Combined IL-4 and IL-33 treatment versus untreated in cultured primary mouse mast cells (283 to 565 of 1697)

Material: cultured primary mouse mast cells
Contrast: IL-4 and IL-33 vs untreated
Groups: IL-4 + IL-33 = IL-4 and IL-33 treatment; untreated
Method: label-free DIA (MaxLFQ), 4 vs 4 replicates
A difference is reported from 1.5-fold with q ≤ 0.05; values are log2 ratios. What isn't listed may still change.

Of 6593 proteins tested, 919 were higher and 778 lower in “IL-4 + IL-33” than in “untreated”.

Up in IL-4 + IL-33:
Bag2: +1.5, 4/4 agree; Rpl38: +1.5, 4/4 agree; Erg28: +1.5, 4/4 agree; Tnfaip8: +1.5, 4/4 agree; Fabp5: +1.5, 4/4 agree; Serinc1: +1.5, 4/4 agree; Pgm2l1: +1.5, 4/4 agree; Rnf187: +1.5, 4/4 agree; Ptgir: +1.5, 4/4 agree; Ubxn2b: +1.5, 4/4 agree; Snx3: +1.5, 4/4 agree; Crip1: +1.4, 4/4 agree; Myl10: +1.4, 4/4 agree; Slc30a1: +1.4, 4/4 agree; Mid1ip1: +1.4, 4/4 agree; Ppia: +1.4, 4/4 agree; Ak2: +1.4, 4/4 agree; Ufm1: +1.4, 4/4 agree; Atp13a3: +1.4, 4/4 agree; Avil: +1.4, 4/4 agree; Rpl24: +1.4, 4/4 agree.
Ubxn2a: +1.4, 4/4 agree; Tulp3: +1.4, 4/4 agree; Dgat1: +1.4, 4/4 agree; Tbxas1: +1.4, 4/4 agree; Idh1: +1.4, 4/4 agree; MLV-related proviral Env polyprotein (P10404): +1.4, 4/4 agree; Ugcg: +1.4, 4/4 agree; Plxdc2: +1.4, 4/4 agree; Erh: +1.4, 4/4 agree; Tpt1: +1.4, 4/4 agree; Stard4: +1.4, 4/4 agree; Mt2: +1.4, 4/4 agree; Entpd3: +1.4, 4/4 agree; Alg1: +1.4, 4/4 agree; Snx12: +1.4, 4/4 agree; Micall2: +1.4, 4/4 agree; Clnk: +1.4, 4/4 agree; Ift20: +1.3, 4/4 agree; Rnf19b: +1.3, 4/4 agree; Tom1l1: +1.3, 4/4 agree; Fam234a: +1.3, 4/4 agree.
Slc18a2: +1.3, 4/4 agree; Ginm1: +1.3, 4/4 agree; Eif5a: +1.3, 4/4 agree; Myl6b: +1.3, 4/4 agree; Fcer1g: +1.3, 4/4 agree; Adcy7: +1.3, 4/4 agree; Eef1a2: +1.3, 4/4 agree; Cbx3: +1.3, 4/4 agree; Pilra: +1.3, 4/4 agree; Yipf5: +1.3, 4/4 agree; Uncharacterized protein C11orf87 homolog (Q32M26): +1.3, 4/4 agree; Cfl1: +1.3, 4/4 agree; S100a6: +1.3, 4/4 agree; Vegfc: +1.3, 4/4 agree; Ulbp1: +1.3, 4/4 agree; Batf: +1.3, 4/4 agree; Atg5: +1.3, 4/4 agree; Srp19: +1.3, 4/4 agree; Il1r2: +1.3, 4/4 agree; 4933434E20Rik: +1.3, 4/4 agree; Slc7a8: +1.3, 4/4 agree.
Pfdn1: +1.3, 4/4 agree; Rps12: +1.3, 4/4 agree; Kit: +1.3, 4/4 agree; Sqstm1: +1.3, 4/4 agree; Akr1c13: +1.3, 4/4 agree; Sf3b5: +1.3, 4/4 agree; Otud6b: +1.3, 4/4 agree; Lrpap1: +1.3, 4/4 agree; Ptprcap: +1.2, 4/4 agree; Stom: +1.2, 4/4 agree; H2-K1: +1.2, 4/4 agree; Cuedc1: +1.2, 4/4 agree; Twsg1: +1.2, 4/4 agree; Chst14: +1.2, 4/4 agree; Pdlim5: +1.2, 4/4 agree; Rwdd4: +1.2, 4/4 agree; Gzmb: +1.2, 4/4 agree; Rbm3: +1.2, 4/4 agree; Icam2: +1.2, 4/4 agree; Eloc: +1.2, 4/4 agree; Tnfaip3: +1.2, 4/4 agree.
Utp11: +1.2, 4/4 agree; Wwp2: +1.2, 4/4 agree; Adipor1: +1.2, 4/4 agree; Slc4a7: +1.2, 4/4 agree; Ccr1: +1.2, 4/4 agree; Calr: +1.2, 4/4 agree; Ccdc28b: +1.2, 4/4 agree; Hmgcr: +1.2, 4/4 agree; Timm8b: +1.2, 4/4 agree; Rbm38: +1.2, 4/4 agree; Nap1l4: +1.2, 4/4 agree; Apobec3: +1.2, 4/4 agree; Zfp36: +1.2, 3/3 agree; Sh3bgrl: +1.2, 4/4 agree; Txndc9: +1.2, 4/4 agree; Mrpl19: +1.2, 4/4 agree; Atp6v1g1: +1.2, 4/4 agree; Il27ra: +1.2, 4/4 agree; Yipf6: +1.2, 4/4 agree; Myl12a: +1.2, 4/4 agree; Cldnd1: +1.2, 4/4 agree.
Clta: +1.2, 4/4 agree; Rpl27: +1.2, 4/4 agree; Tnip1: +1.2, 4/4 agree; Decr1: +1.2, 4/4 agree; Cd55: +1.2, 4/4 agree; Pcbd1: +1.2, 4/4 agree; Tubb5: +1.2, 4/4 agree; Sil1: +1.2, 4/4 agree; Cstb: +1.2, 4/4 agree; Thoc3: +1.2, 4/4 agree; Rnase6: +1.2, 4/4 agree; Eif4h: +1.2, 4/4 agree; Ranbp1: +1.2, 4/4 agree; Fkbp2: +1.2, 4/4 agree; Cish: +1.1, 4/4 agree; Asah1: +1.1, 4/4 agree; Ccdc50: +1.1, 4/4 agree; Tdg: +1.1, 4/4 agree; Trabd: +1.1, 4/4 agree; Dut: +1.1, 4/4 agree; Ptgs1: +1.1, 4/4 agree.
Gba1: +1.1, 4/4 agree; Hspa5: +1.1, 4/4 agree; Abcc4: +1.1, 4/4 agree; Ubash3a: +1.1, 4/4 agree; Cd84: +1.1, 4/4 agree; Gabarapl2: +1.1, 4/4 agree; Ifih1: +1.1, 4/4 agree; Tph1: +1.1, 4/4 agree; Gcsam: +1.1, 4/4 agree; Rilpl2: +1.1, 4/4 agree; Ctsz: +1.1, 4/4 agree; Clcn5: +1.1, 4/4 agree; Nt5c: +1.1, 4/4 agree; Rhof: +1.1, 4/4 agree; Selenof: +1.1, 4/4 agree.

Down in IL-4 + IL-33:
Rab6b: -1.2, 4/4 agree; Acad8: -1.2, 3/3 agree; Cenpx: -1.2, 2/2 agree; Tdp2: -1.2, 4/4 agree; Vsig10l: -1.2, 4/4 agree; Rad54l2: -1.2, 2/2 agree; Adss1: -1.2, 3/3 agree; Pibf1: -1.2, 4/4 agree; Irak1: -1.2, 4/4 agree; Carm1: -1.2, 4/4 agree; 5031439G07Rik: -1.2, 4/4 agree; Sirt3: -1.2, 3/3 agree; Utp25: -1.2, 4/4 agree; Men1: -1.2, 4/4 agree; Chaf1b: -1.2, 4/4 agree; Nab2: -1.2, 4/4 agree; Smarcal1: -1.2, 4/4 agree.
H2ac21: -1.1, 4/4 agree; Scrn2: -1.1, 4/4 agree; Usp42: -1.1, 3/3 agree; Zmat4: -1.1, 4/4 agree; Cbx4: -1.1, 4/4 agree; Msl3: -1.1, 4/4 agree; Mcpt3: -1.1, 4/4 agree; Arnt: -1.1, 4/4 agree; Ap4b1: -1.1, 4/4 agree; Jade2: -1.1, 4/4 agree; Cryl1: -1.1, 4/4 agree; Ublcp1: -1.1, 4/4 agree; Tango2: -1.1, 4/4 agree; Actn1: -1.1, 4/4 agree; Cip2a: -1.1, 4/4 agree; Papss1: -1.1, 4/4 agree; Paox: -1.1, 4/4 agree.
Phlpp1: -1.1, 4/4 agree; Kat2b: -1.1, 4/4 agree; Cenpq: -1.1, 4/4 agree; Rxrb: -1.1, 4/4 agree; Pwwp3a: -1.1, 3/3 agree; Kif20b: -1.1, 4/4 agree; Ccsap: -1.1, 4/4 agree; Poc5: -1.1, 4/4 agree; Wdr43: -1.1, 2/2 agree; Cep135: -1.1, 4/4 agree; Cep41: -1.1, 4/4 agree; Plp2: -1.1, 4/4 agree; Agpat3: -1.1, 4/4 agree; Spin1: -1.1, 4/4 agree; Stat6: -1.1, 4/4 agree; Ccdc8: -1.1, 4/4 agree; Gtf2h4: -1.1, 4/4 agree.
Ndufb3: -1.1, 4/4 agree; Fam111a: -1.1, 4/4 agree; Imp3: -1.1, 4/4 agree; Gnl3l: -1.1, 3/3 agree; Pask: -1.1, 4/4 agree; Med12: -1.1, 4/4 agree; Acad10: -1.1, 4/4 agree; Cenpv: -1.1, 4/4 agree; Kif11: -1.1, 4/4 agree; Tmtc3: -1.1, 4/4 agree; Rad18: -1.1, 3/3 agree; Kif4: -1.1, 4/4 agree; Ndufb9: -1.1, 4/4 agree; Gpn1: -1.1, 4/4 agree; Prmt6: -1.1, 4/4 agree; Talpid3: -1.1, 4/4 agree; Crocc: -1.1, 4/4 agree.
Samd4b: -1.1, 3/3 agree; Kif22: -1.1, 4/4 agree; Mettl2: -1.1, 3/3 agree; Gtpbp2: -1.1, 4/4 agree; Chkb: -1.1, 4/4 agree; Hsd17b8: -1.0, 4/4 agree; Tmem260: -1.0, 4/4 agree; Kansl3: -1.0, 4/4 agree; Nadk2: -1.0, 3/3 agree; Exosc2: -1.0, 4/4 agree; Polr3c: -1.0, 4/4 agree; Ccp110: -1.0, 4/4 agree; Top2a: -1.0, 4/4 agree; Nmnat1: -1.0, 4/4 agree; Magoh/Magohb: -1.0, 4/4 agree; Hmces: -1.0, 4/4 agree; Zbtb4: -1.0, 3/3 agree.
Cep44: -1.0, 4/4 agree; Ino80d: -1.0, 4/4 agree; Znf513: -1.0, 4/4 agree; Mef2a: -1.0, 4/4 agree; Phf20l1: -1.0, 3/3 agree; Nsl1: -1.0, 4/4 agree; Fmo5: -1.0, 4/4 agree; Trps1: -1.0, 4/4 agree; Kif23: -1.0, 4/4 agree; Rsrp1: -1.0, 3/3 agree; Tdp1: -1.0, 4/4 agree; Znf652: -1.0, 4/4 agree; Cd59a: -1.0, 4/4 agree; Emsy: -1.0, 4/4 agree; Tma16: -1.0, 4/4 agree; Anln: -1.0, 4/4 agree; Cdca5: -1.0, 4/4 agree.
Cdk2: -1.0, 4/4 agree; Iqgap3: -1.0, 4/4 agree; Rgl3: -1.0, 4/4 agree; Alpk2: -1.0, 4/4 agree; Tbc1d10c: -1.0, 3/3 agree; Ogfod1: -1.0, 4/4 agree; Ptcd1: -1.0, 4/4 agree; Kat6a: -1.0, 4/4 agree; Ska3: -1.0, 3/3 agree; Fbxo38: -1.0, 4/4 agree; Gnai1: -1.0, 4/4 agree; Pip4k2b: -1.0, 4/4 agree; Gng10: -1.0, 4/4 agree; Mideas: -1.0, 4/4 agree; Kif14: -1.0, 4/4 agree; Mis12: -1.0, 4/4 agree; Pnpla7: -1.0, 4/4 agree.
Pex11b: -1.0, 4/4 agree; Xpo6: -1.0, 4/4 agree; Hmbox1: -1.0, 4/4 agree; Pgam5: -1.0, 4/4 agree; Mab21l1: -1.0, 4/4 agree; Hjurp: -1.0, 3/3 agree; Racgap1: -1.0, 4/4 agree; Gstt3: -1.0, 4/4 agree; Resf1: -1.0, 4/4 agree; Nme7: -1.0, 4/4 agree; Garem1: -1.0, 4/4 agree; Spata13: -1.0, 4/4 agree; Hs6st1: -1.0, 4/4 agree; Gstm1: -1.0, 4/4 agree; Brd1: -1.0, 4/4 agree; C77080: -1.0, 4/4 agree; Hif1an: -1.0, 4/4 agree.
Gstk1: -1.0, 4/4 agree; Cbr4: -1.0, 4/4 agree; Clec16a: -1.0, 3/3 agree; Pank4: -1.0, 4/4 agree; Snx32: -0.9, 4/4 agree; Cenpf: -0.9, 2/2 agree.